## Rattus norvegicus Rnpep – Aminopeptidase B [O09175]

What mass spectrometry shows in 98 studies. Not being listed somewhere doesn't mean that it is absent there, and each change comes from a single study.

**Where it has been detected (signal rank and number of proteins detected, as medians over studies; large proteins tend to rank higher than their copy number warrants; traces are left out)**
• spermatids | #68 of 4200 (1 study)
• spermatocytes | #140 of 4300 (1 study)
• neurointermediate lobe of pituitary | #400 of 7400 (2 studies, 390 to 410)
• frontal cortex | #400 of 5800 (2 studies, 270 to 520)
• PC12 cells | #340 of 3600 (3 studies, 220 to 730)
• nucleus accumbens | #460 of 5900 (2 studies, 150 to 760)
• medial prefrontal cortex | #420 of 4500 (1 study)
• INS-1E cells | #540 of 6300 (2 studies, 370 to 710)
• cultured neuronal cells | #570 of 6300 (1 study)
• lateral septum | #450 of 3800 (1 study)
• cerebellum molecular layer | #540 of 5100 (1 study)
• testis | #420 of 3000 (4 studies, 350 to 550)
• NR8383 cells | #520 of 3700 (2 studies, 430 to 610)
• cerebellar white matter | #600 of 4900 (1 study)
• medial amygdala | #620 of 4500 (1 study)
• neocortex | #530 of 3300 (1 study)
• hippocampus | #620 of 4200 (10 studies, middle half 580 to 740)
• bronchoalveolar lavage fluid | #210 of 470 (1 study)
• heart primordium | #850 of 7200 (1 study)
• INS-1 832/13 cells | #590 of 3200 (1 study)
• submandibular gland | #730 of 4700 (1 study)
• cerebrospinal fluid | #370 of 990 (1 study)
• bone marrow mesenchymal stromal cells | #1000 of 7300 (1 study)
• prostate | #740 of 3900 (1 study)
• primitive heart tube | #1100 of 7100 (1 study)
• trigeminal ganglion | #910 of 4800 (1 study)
• INS-1 cells | #970 of 5000 (1 study)
• spinal cord | #1000 of 5500 (4 studies, 840 to 1300)
• Sertoli cells | #940 of 4400 (1 study)
• cortical neurons | #810 of 3300 (2 studies, 790 to 840)
• cerebral cortex | #890 of 3900 (1 study)
• lung | #1000 of 5100 (3 studies, 890 to 1400)
• heart left ventricle | #840 of 3300 (4 studies, 620 to 900)
• NR8383 macrophages | #530 of 1300 (1 study)
• ependymal cells | #510 of 1100 (1 study)
• cochlea | #680 of 2000 (1 study)
• brain | #860 of 3000 (8 studies, middle half 700 to 1000)
• heart | #1000 of 4200 (9 studies, middle half 930 to 1200)
• right ventricle | #1200 of 5300 (1 study)
• C6 cells | #590 of 1300 (1 study)
• left ventricle | #1200 of 5400 (1 study)
• heart ventricle | #750 of 2100 (1 study)
• oligodendrocyte precursor cells | #1000 of 3400 (1 study)
• kidney | #1100 of 4000 (6 studies, 830 to 1800)
• retina | #470 of 690 (1 study)
• right atrium | #1400 of 5700 (1 study)
• left atrium | #1400 of 5600 (1 study)
• cardiac fibroblasts | #1000 of 2800 (1 study)
• kidney tubules | #1500 of 5900 (1 study)
• visual cortex | #850 of 1900 (1 study)
• cardiomyocytes | #1300 of 4000 (3 studies, 920 to 2400)
• urine | #880 of 1900 (1 study)
• colon | #890 of 1800 (1 study)
• spleen | #1100 of 2600 (1 study)
• liver | #1300 of 3300 (12 studies, middle half 1100 to 1600)
• ovary | #1200 of 2400 (1 study)
• glomerulus | #2000 of 6200 (1 study)
• skeletal muscle | #1300 of 2600 (2 studies, 1100 to 1400)
• muscle | #990 of 1400 (1 study)
• astrocytes | #1700 of 3700 (1 study)
• RCS cells | #1700 of 3400 (1 study)
• cardiomyocyte-neuron co-culture | #1700 of 2500 (1 study)
• R28 cells | #2900 of 4200 (1 study)

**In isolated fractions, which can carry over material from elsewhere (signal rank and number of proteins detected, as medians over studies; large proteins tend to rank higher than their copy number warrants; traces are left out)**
• INS-1E cells, cytoplasm | #320 of 6800 (1 study)
• PC12 cells, culture medium | #220 of 1900 (1 study)
• frontal cortex, synaptosomes | #460 of 6700 (1 study)
• cultured neuronal cells, culture medium | #310 of 2900 (1 study)
• prefrontal cortex, synaptosol | #200 of 850 (1 study)
• cultured neurons, membranes | #340 of 2300 (1 study)
• prefrontal cortex, cytosol | #250 of 1200 (2 studies)
• juxtamedullary renal cortex, depleted of abundant proteins | #390 of 1500 (1 study)
• outer renal cortex, depleted of abundant proteins | #400 of 1500 (1 study)

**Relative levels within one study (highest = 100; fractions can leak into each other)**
• testis 100, brain 51, kidney 27, lung 24, down to liver 13
• testis 100, kidney 37, lung 25, skeletal muscle 22
• testis 100, brain 53, kidney 36, liver 22
• tumor cell spheroids 100, angiotumoroids 64, microvascular fragment spheroids 43
• fractions of INS-1E cells: cytoplasm 100, whole 33, nucleus 1, membranes 1

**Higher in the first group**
• angiotumoroid (tumor cells plus microvascular fragments) vs microvascular fragment spheroid [angiotumoroids of primary rat breast tumor cells co-cultured with adipose-derived microvascular fragments in low-attachment culture vs spheroids of rat adipose-derived microvascular fragments grown in low-attachment culture]: 1.5x (n=4)
• 7-day myotubes vs undifferentiated myoblasts [membrane-enriched fraction of rat L6 myoblast cell line differentiated into myotubes]: 1.8x (n=3)

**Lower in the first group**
• bile acid diet (1% w/w, 10 days) vs control diet [colonic epithelial cells isolated from male Wistar Munich rats]: 1.5x (n=5)

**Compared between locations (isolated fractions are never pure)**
• brain vs liver [Rattus norvegicus]: 2.2x higher (n=3)
• cytoplasm vs total lysate [Rattus norvegicus INS-1E cells]: 2.4x higher (n=3)
• membrane fraction vs total lysate [Rattus norvegicus INS-1E cells]: 42x lower (n=3)
• nucleus vs total lysate [Rattus norvegicus INS-1E cells]: 31x lower (n=3)
• liver vs brain [Rattus norvegicus]: 3.9x lower (n=8, technical repeats)
• lung vs kidney [Rattus norvegicus]: 1.6x lower (n=4)
• testis vs liver, both fresh frozen [Rattus norvegicus]: 5.2x higher (n=4)
• testis vs kidney [Rattus norvegicus]: 2.8x higher (n=4)
• testis vs liver [Rattus norvegicus]: 3.7x higher (n=3)